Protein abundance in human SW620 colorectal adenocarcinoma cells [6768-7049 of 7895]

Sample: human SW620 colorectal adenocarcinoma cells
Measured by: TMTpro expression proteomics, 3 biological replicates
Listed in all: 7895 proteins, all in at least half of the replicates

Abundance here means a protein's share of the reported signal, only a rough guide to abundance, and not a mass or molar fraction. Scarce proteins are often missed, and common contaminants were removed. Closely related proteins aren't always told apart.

LIPE (Hormone-sensitive lipase): 2.4 ppm; PGS1 (CDP-diacylglycerol--glycerol-3-phosphate 3-phosphatidyltransferase, mitochondrial): 2.4 ppm; SLC16A10 (Monocarboxylate transporter 10): 2.4 ppm; ERC2 (ERC protein 2): 2.4 ppm; ARHGAP42 (Rho GTPase-activating protein 42): 2.4 ppm; CCDC7 (Coiled-coil domain-containing protein 7): 2.4 ppm; ANKS3 (Ankyrin repeat and SAM domain-containing protein 3): 2.4 ppm; PCGF2 (Polycomb group RING finger protein 2): 2.4 ppm; SERINC5 (Serine incorporator 5): 2.4 ppm; MACIR (Macrophage immunometabolism regulator): 2.4 ppm; HYAL2 (Hyaluronidase-2): 2.4 ppm; LRRC42 (Leucine-rich repeat-containing protein 42): 2.4 ppm; NR2C1 (Nuclear receptor subfamily 2 group C member 1): 2.4 ppm; DHRS2 (Dehydrogenase/reductase SDR family member 2, mitochondrial): 2.4 ppm; ITFG1 (T-cell immunomodulatory protein): 2.4 ppm; ADARB1 (Double-stranded RNA-specific editase 1): 2.4 ppm; C15orf39 (Uncharacterized protein C15orf39): 2.4 ppm; ABCC2 (ATP-binding cassette sub-family C member 2): 2.4 ppm.
KAT5 (Histone acetyltransferase KAT5): 2.4 ppm; CHKB (Choline/ethanolamine kinase): 2.4 ppm; PBLD (Phenazine biosynthesis-like domain-containing protein): 2.4 ppm; CDC7 (Cell division cycle 7-related protein kinase): 2.4 ppm; TRIM59 (Tripartite motif-containing protein 59): 2.4 ppm; OIP5 (Protein Mis18-beta): 2.4 ppm; GFOD2 (Glucose-fructose oxidoreductase domain-containing protein 2): 2.4 ppm; MTRF1L (Peptide chain release factor 1-like, mitochondrial): 2.4 ppm; PLSCR1 (Phospholipid scramblase 1): 2.4 ppm; MLLT11 (Protein AF1q): 2.4 ppm; MPPED2 (Metallophosphoesterase MPPED2): 2.4 ppm; C1orf122 (Uncharacterized protein C1orf122): 2.4 ppm; ZBED3 (Zinc finger BED domain-containing protein 3): 2.4 ppm; PHF21A (PHD finger protein 21A): 2.3 ppm; AEBP2 (Zinc finger protein AEBP2): 2.3 ppm; SRR (Serine racemase): 2.3 ppm; LAMB2 (Laminin subunit beta-2): 2.3 ppm; ATG9A (Autophagy-related protein 9A): 2.3 ppm.
SCAP (Sterol regulatory element-binding protein cleavage-activating protein): 2.3 ppm; ANKRD10 (Ankyrin repeat domain-containing protein 10): 2.3 ppm; ITGB7 (Integrin beta-7): 2.3 ppm; PODXL2 (Podocalyxin-like protein 2): 2.3 ppm; CRADD (Death domain-containing protein CRADD): 2.3 ppm; GRB10 (Growth factor receptor-bound protein 10): 2.3 ppm; ZNF91 (Zinc finger protein 91): 2.3 ppm; ULK3 (Serine/threonine-protein kinase ULK3): 2.3 ppm; MCUB (Calcium uniporter regulatory subunit MCUb, mitochondrial): 2.3 ppm; MOSPD1 (Motile sperm domain-containing protein 1): 2.3 ppm; DNA2 (DNA replication ATP-dependent helicase/nuclease DNA2): 2.3 ppm; CDCA3 (Cell division cycle-associated protein 3): 2.3 ppm; MFSD11 (UNC93-like protein MFSD11): 2.3 ppm; WRAP73 (WD repeat-containing protein WRAP73): 2.3 ppm; SHB (SH2 domain-containing adapter protein B): 2.3 ppm; MTFR2 (Mitochondrial fission regulator 2): 2.3 ppm; SDHD (Succinate dehydrogenase [ubiquinone] cytochrome b small subunit, mitochondrial): 2.3 ppm; PLEKHM2 (Pleckstrin homology domain-containing family M member 2): 2.3 ppm.
UCK1 (Uridine-cytidine kinase 1): 2.3 ppm; TSPAN31 (Tetraspanin-31): 2.3 ppm; YJU2B (Probable splicing factor YJU2B): 2.3 ppm; FUT4 (Alpha-(1,3)-fucosyltransferase 4): 2.3 ppm; ARL8A (ADP-ribosylation factor-like protein 8A): 2.3 ppm; WNT6 (Protein Wnt-6): 2.3 ppm; PEAK1 (Inactive tyrosine-protein kinase PEAK1): 2.3 ppm; RND3 (Rho-related GTP-binding protein RhoE): 2.3 ppm; TBC1D8B (TBC1 domain family member 8B): 2.3 ppm; LIMS3 (LIM and senescent cell antigen-like-containing domain protein 3): 2.3 ppm; LIAS (Lipoyl synthase, mitochondrial): 2.3 ppm; USP6NL (USP6 N-terminal-like protein): 2.3 ppm; TMEM65 (Transmembrane protein 65): 2.3 ppm; CDH11 (Cadherin-11): 2.3 ppm; METAP1D (Methionine aminopeptidase 1D, mitochondrial): 2.3 ppm; GPX8 (Probable glutathione peroxidase 8): 2.3 ppm; GATC (Glutamyl-tRNA(Gln) amidotransferase subunit C, mitochondrial): 2.3 ppm; SDHAF2 (Succinate dehydrogenase assembly factor 2, mitochondrial): 2.3 ppm.
THAP12 (52 kDa repressor of the inhibitor of the protein kinase): 2.3 ppm; CSNK1E (Casein kinase I isoform epsilon): 2.3 ppm; TMCO4 (Transmembrane and coiled-coil domain-containing protein 4): 2.3 ppm; OAS1 (2'-5'-oligoadenylate synthase 1): 2.3 ppm; LEF1 (Lymphoid enhancer-binding factor 1): 2.3 ppm; AKR1C4 (Aldo-keto reductase family 1 member C4): 2.2 ppm; AXIN1 (Axin-1): 2.2 ppm; POMGNT2 (Protein O-linked-mannose beta-1,4-N-acetylglucosaminyltransferase 2): 2.2 ppm; CCDC71L (Coiled-coil domain-containing protein 71L): 2.2 ppm; CSNK1G2 (Casein kinase I isoform gamma-2): 2.2 ppm; PASK (PAS domain-containing serine/threonine-protein kinase): 2.2 ppm; ZFHX3 (Zinc finger homeobox protein 3): 2.2 ppm; FAM133A (Protein FAM133A): 2.2 ppm; NAAA (N-acylethanolamine-hydrolyzing acid amidase): 2.2 ppm; NSD1 (Histone-lysine N-methyltransferase, H3 lysine-36 specific): 2.2 ppm; CRYBG3 (Very large A-kinase anchor protein): 2.2 ppm; BMP7 (Bone morphogenetic protein 7): 2.2 ppm; TMEM177 (Transmembrane protein 177): 2.2 ppm.
SLC25A44 (Solute carrier family 25 member 44): 2.2 ppm; SPRY2 (Protein sprouty homolog 2): 2.2 ppm; GLS2 (Glutaminase liver isoform, mitochondrial): 2.2 ppm; CLGN (Calmegin): 2.2 ppm; WDR7 (WD repeat-containing protein 7): 2.2 ppm; MSMO1 (Methylsterol monooxygenase 1): 2.2 ppm; PSMB10 (Proteasome subunit beta type-10): 2.2 ppm; SLC9A6 (Sodium/hydrogen exchanger 6): 2.2 ppm; MYT1 (Myelin transcription factor 1): 2.2 ppm; SNRNP48 (U11/U12 small nuclear ribonucleoprotein 48 kDa protein): 2.2 ppm; ADNP2 (Activity-dependent neuroprotector homeobox protein 2): 2.2 ppm; TUFT1 (Tuftelin): 2.2 ppm; MAGEC2 (Melanoma-associated antigen C2): 2.2 ppm; TNRC6C (Trinucleotide repeat-containing gene 6C protein): 2.2 ppm; GFPT2 (Glutamine--fructose-6-phosphate aminotransferase [isomerizing] 2): 2.2 ppm; ENTR1 (Endosome-associated-trafficking regulator 1): 2.2 ppm; LARGE2 (Xylosyl- and glucuronyltransferase LARGE2): 2.2 ppm; ADCY6 (Adenylate cyclase type 6): 2.2 ppm.
CHAC2 (Glutathione-specific gamma-glutamylcyclotransferase 2): 2.2 ppm; TBC1D22B (TBC1 domain family member 22B): 2.2 ppm; KLRG2 (Killer cell lectin-like receptor subfamily G member 2): 2.2 ppm; METTL6 (tRNA N(3)-cytidine methyltransferase METTL6): 2.2 ppm; CNEP1R1 (Nuclear envelope phosphatase-regulatory subunit 1): 2.2 ppm; PSEN2 (Presenilin-2): 2.2 ppm; CD82 (CD82 antigen): 2.2 ppm; USP30 (Ubiquitin carboxyl-terminal hydrolase 30): 2.2 ppm; KCTD14 (BTB/POZ domain-containing protein KCTD14): 2.2 ppm; TDRD7 (Tudor domain-containing protein 7): 2.2 ppm; ZBED5 (Zinc finger BED domain-containing protein 5): 2.2 ppm; ETV4 (ETS translocation variant 4): 2.2 ppm; ANO10 (Anoctamin-10): 2.2 ppm; FBXL12 (F-box/LRR-repeat protein 12): 2.2 ppm; VSIR (V-type immunoglobulin domain-containing suppressor of T-cell activation): 2.2 ppm; PTPN9 (Tyrosine-protein phosphatase non-receptor type 9): 2.2 ppm; STAP2 (Signal-transducing adaptor protein 2): 2.2 ppm; CEACAM1 (Cell adhesion molecule CEACAM1): 2.2 ppm.
RC3H2 (Roquin-2): 2.1 ppm; SEPTIN3 (Neuronal-specific septin-3): 2.1 ppm; FAM107B (Protein FAM107B): 2.1 ppm; RILPL2 (RILP-like protein 2): 2.1 ppm; DNASE1L1 (Deoxyribonuclease-1-like 1): 2.1 ppm; MSANTD2 (Myb/SANT-like DNA-binding domain-containing protein 2): 2.1 ppm; R3HDM4 (R3H domain-containing protein 4): 2.1 ppm; SNX33 (Sorting nexin-33): 2.1 ppm; TCF7 (Transcription factor 7): 2.1 ppm; MAPKAPK5 (MAP kinase-activated protein kinase 5): 2.1 ppm; CDC42BPG (Serine/threonine-protein kinase MRCK gamma): 2.1 ppm; LATS1 (Serine/threonine-protein kinase LATS1): 2.1 ppm; BDP1 (Transcription factor TFIIIB component B'' homolog): 2.1 ppm; FKRP (Ribitol 5-phosphate transferase FKRP): 2.1 ppm; RETREG2 (Reticulophagy regulator 2): 2.1 ppm; SPRED1 (Sprouty-related, EVH1 domain-containing protein 1): 2.1 ppm; ANKRD26 (Ankyrin repeat domain-containing protein 26): 2.1 ppm; LIN37 (Protein lin-37 homolog): 2.1 ppm.
TSSC4 (U5 small nuclear ribonucleoprotein TSSC4): 2.1 ppm; SHROOM1 (Protein Shroom1): 2.1 ppm; DDX11L8 (Putative ATP-dependent DNA helicase DDX11-like protein 8): 2.1 ppm; SLC31A1 (High affinity copper uptake protein 1): 2.1 ppm; ULBP2 (UL16-binding protein 2): 2.1 ppm; SIDT2 (SID1 transmembrane family member 2): 2.1 ppm; ABLIM3 (Actin-binding LIM protein 3): 2.1 ppm; LAMC2 (Laminin subunit gamma-2): 2.1 ppm; INO80E (INO80 complex subunit E): 2.1 ppm; BBS4 (BBSome complex member BBS4): 2.1 ppm; CACHD1 (VWFA and cache domain-containing protein 1): 2.1 ppm; NIPA2 (Magnesium transporter NIPA2): 2.1 ppm; C3 (Complement C3): 2.1 ppm; DNLZ (DNL-type zinc finger protein): 2.1 ppm; POMK (Protein O-mannose kinase): 2.1 ppm; ESRRA (Steroid hormone receptor ERR1): 2.1 ppm; FSIP2 (Fibrous sheath-interacting protein 2): 2.1 ppm; ZNF774 (Zinc finger protein 774): 2.1 ppm.
GSKIP (GSK3B-interacting protein): 2.1 ppm; FAM98C (Protein FAM98C): 2.1 ppm; NDFIP2 (NEDD4 family-interacting protein 2): 2.1 ppm; NFATC2 (Nuclear factor of activated T-cells, cytoplasmic 2): 2 ppm; RASSF1 (Ras association domain-containing protein 1): 2 ppm; CA9 (Carbonic anhydrase 9): 2 ppm; RRAGD (Ras-related GTP-binding protein D): 2 ppm; LTBR (Tumor necrosis factor receptor superfamily member 3): 2 ppm; PHLDB3 (Pleckstrin homology-like domain family B member 3): 2 ppm; BCLAF3 (BCLAF1 and THRAP3 family member 3): 2 ppm; CDCA7L (Cell division cycle-associated 7-like protein): 2 ppm; TNK2 (Activated CDC42 kinase 1): 2 ppm; NDRG1 (Protein NDRG1): 2 ppm; STK11IP (Serine/threonine-protein kinase 11-interacting protein): 2 ppm; KDM4B (Lysine-specific demethylase 4B): 2 ppm; THUMPD2 (U6 snRNA (guanine-N(2))-methyltransferase THUMPD2): 2 ppm; MGAT3 (Beta-1,4-mannosyl-glycoprotein 4-beta-N-acetylglucosaminyltransferase): 2 ppm; RPUSD3 (Mitochondrial mRNA pseudouridine synthase RPUSD3): 2 ppm.
SECISBP2 (Selenocysteine insertion sequence-binding protein 2): 2 ppm; AP4B1 (AP-4 complex subunit beta-1): 2 ppm; IFT88 (Intraflagellar transport protein 88 homolog): 2 ppm; HTD2 (Hydroxyacyl-thioester dehydratase type 2, mitochondrial): 2 ppm; CCP110 (Centriolar coiled-coil protein of 110 kDa): 2 ppm; NUMBL (Numb-like protein): 2 ppm; TBX3 (T-box transcription factor TBX3): 2 ppm; IFT140 (Intraflagellar transport protein 140 homolog): 2 ppm; PCSK9 (Proprotein convertase subtilisin/kexin type 9): 2 ppm; BICRA (BRD4-interacting chromatin-remodeling complex-associated protein): 2 ppm; ASCL2 (Achaete-scute homolog 2): 2 ppm; CLK2 (Dual specificity protein kinase CLK2): 2 ppm; SETD7 (Histone-lysine N-methyltransferase SETD7): 2 ppm; TIFA (TRAF-interacting protein with FHA domain-containing protein A): 2 ppm; AMDHD2 (N-acetylglucosamine-6-phosphate deacetylase): 2 ppm; ZCCHC17 (Zinc finger CCHC domain-containing protein 17): 2 ppm; TAF3 (Transcription initiation factor TFIID subunit 3): 2 ppm; BMP2K (BMP-2-inducible protein kinase): 2 ppm.
CCDC28A (Coiled-coil domain-containing protein 28A): 2 ppm; KDM2B (Lysine-specific demethylase 2B): 2 ppm; CROT (Peroxisomal carnitine O-octanoyltransferase): 2 ppm; WDTC1 (WD and tetratricopeptide repeats protein 1): 2 ppm; MARCHF6 (E3 ubiquitin-protein ligase MARCHF6): 2 ppm; GRAP (GRB2-related adapter protein): 2 ppm; FGFR4 (Fibroblast growth factor receptor 4): 2 ppm; DMXL2 (DmX-like protein 2): 2 ppm; LACTB (Serine beta-lactamase-like protein LACTB, mitochondrial): 2 ppm; CCDC14 (Coiled-coil domain-containing protein 14): 2 ppm; FBXO21 (F-box only protein 21): 2 ppm; ARMC7 (Armadillo repeat-containing protein 7): 2 ppm; FAM193A (Protein FAM193A): 2 ppm; MPZL2 (Myelin protein zero-like protein 2): 1.9 ppm; PPP1R37 (Protein phosphatase 1 regulatory subunit 37): 1.9 ppm; STON2 (Stonin-2): 1.9 ppm; MLXIPL (Carbohydrate-responsive element-binding protein): 1.9 ppm; SSBP4 (Single-stranded DNA-binding protein 4): 1.9 ppm.
ZFP64 (Zinc finger protein 64): 1.9 ppm; ZNF195 (Zinc finger protein 195): 1.9 ppm; JTB (Protein JTB): 1.9 ppm; MFSD5 (Molybdate-anion transporter): 1.9 ppm; TRIM44 (Tripartite motif-containing protein 44): 1.9 ppm; ZNF639 (Zinc finger protein 639): 1.9 ppm; DCLK1 (Serine/threonine-protein kinase DCLK1): 1.9 ppm; PPP1R12B (Protein phosphatase 1 regulatory subunit 12B): 1.9 ppm; ANKRD40 (Ankyrin repeat domain-containing protein 40): 1.9 ppm; DTWD1 (tRNA-uridine aminocarboxypropyltransferase 1): 1.9 ppm; TMEM68 (DGAT1/2-independent enzyme synthesizing storage lipids): 1.9 ppm; TDG (G/T mismatch-specific thymine DNA glycosylase): 1.9 ppm; RNF216 (E3 ubiquitin-protein ligase RNF216): 1.9 ppm; MAB21L4 (Protein mab-21-like 4): 1.9 ppm; TAF1L (Transcription initiation factor TFIID subunit 1-like): 1.9 ppm; MMP14 (Matrix metalloproteinase-14): 1.9 ppm; NSMF (NMDA receptor synaptonuclear signaling and neuronal migration factor): 1.9 ppm; RESF1 (Retroelement silencing factor 1): 1.9 ppm.
GEMIN7 (Gem-associated protein 7): 1.9 ppm; SEL1L3 (Protein sel-1 homolog 3): 1.9 ppm; C12orf57 (Protein C10): 1.9 ppm; ASXL1 (Polycomb group protein ASXL1): 1.9 ppm; NHLRC3 (NHL repeat-containing protein 3): 1.9 ppm; BRCA1 (Breast cancer type 1 susceptibility protein): 1.9 ppm; SMAD5 (Mothers against decapentaplegic homolog 5): 1.9 ppm; CDT1 (DNA replication factor Cdt1): 1.9 ppm; AMIGO2 (Amphoterin-induced protein 2): 1.9 ppm; EN2 (Homeobox protein engrailed-2): 1.9 ppm; PDE5A (cGMP-specific 3',5'-cyclic phosphodiesterase): 1.9 ppm; ACAD11 (Acyl-CoA dehydrogenase family member 11): 1.9 ppm; IGFBPL1 (Insulin-like growth factor-binding protein-like 1): 1.9 ppm; HSPA1L (Heat shock 70 kDa protein 1-like): 1.9 ppm; ULBP3 (UL16-binding protein 3): 1.9 ppm; DNMT3A (DNA (cytosine-5)-methyltransferase 3A): 1.9 ppm; RNF187 (E3 ubiquitin-protein ligase RNF187): 1.9 ppm; PANK1 (Pantothenate kinase 1): 1.9 ppm.
URM1 (Ubiquitin-related modifier 1): 1.9 ppm; ZC3H12A (Endoribonuclease ZC3H12A): 1.9 ppm; HSP90AA2P (Heat shock protein HSP 90-alpha A2): 1.9 ppm; SERPINE1 (Plasminogen activator inhibitor 1): 1.8 ppm; SNX7 (Sorting nexin-7): 1.8 ppm; DGCR8 (Microprocessor complex subunit DGCR8): 1.8 ppm; GALNT5 (Polypeptide N-acetylgalactosaminyltransferase 5): 1.8 ppm; MTARC2 (Mitochondrial amidoxime reducing component 2): 1.8 ppm; BCL2L12 (Bcl-2-like protein 12): 1.8 ppm; ERCC1 (DNA excision repair protein ERCC-1): 1.8 ppm; MTFMT (Methionyl-tRNA formyltransferase, mitochondrial): 1.8 ppm; PRKAB2 (5'-AMP-activated protein kinase subunit beta-2): 1.8 ppm; LCOR (Ligand-dependent corepressor): 1.8 ppm; ABCB5 (ATP-binding cassette sub-family B member 5): 1.8 ppm; C3orf38 (Uncharacterized protein C3orf38): 1.8 ppm; UBR3 (E3 ubiquitin-protein ligase UBR3): 1.8 ppm; MOCOS (Molybdenum cofactor sulfurase): 1.8 ppm; SLC6A9 (Sodium- and chloride-dependent glycine transporter 1): 1.8 ppm.
RBP7 (Retinoid-binding protein 7): 1.8 ppm; SENP5 (Sentrin-specific protease 5): 1.8 ppm; DNHD1 (Dynein heavy chain domain-containing protein 1): 1.8 ppm; KLC3 (Kinesin light chain 3): 1.8 ppm; TMEM222 (Transmembrane protein 222): 1.8 ppm; PPIP5K1 (Inositol hexakisphosphate and diphosphoinositol-pentakisphosphate kinase 1): 1.8 ppm; PYURF (Protein preY, mitochondrial): 1.8 ppm; IFT172 (Intraflagellar transport protein 172 homolog): 1.8 ppm; UGT8 (2-hydroxyacylsphingosine 1-beta-galactosyltransferase): 1.8 ppm; SOX5 (Transcription factor SOX-5): 1.8 ppm; STRADA (STE20-related kinase adapter protein alpha): 1.8 ppm; RAB29 (Ras-related protein Rab-7L1): 1.8 ppm.